**LDHB, L-lactate dehydrogenase, Felis catus**

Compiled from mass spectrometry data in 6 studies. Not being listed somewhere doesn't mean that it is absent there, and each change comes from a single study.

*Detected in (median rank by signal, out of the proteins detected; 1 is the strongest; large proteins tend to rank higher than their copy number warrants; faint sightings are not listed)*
• heart [rank 18 of 530 (1 study)]
• renal medulla [rank 47 of 2400 (1 study)]
• brain [rank 50 of 1300 (1 study)]
• renal cortex [rank 110 of 2600 (1 study)]
• adipose tissue [rank 83 of 350 (1 study)]
• skeletal muscle [rank 260 of 2100 (1 study)]
• oocytes [rank 360 of 3200 (1 study)]
• connective tissue [rank 500 of 1800 (1 study)]
• blood serum [rank 520 of 1600 (1 study)]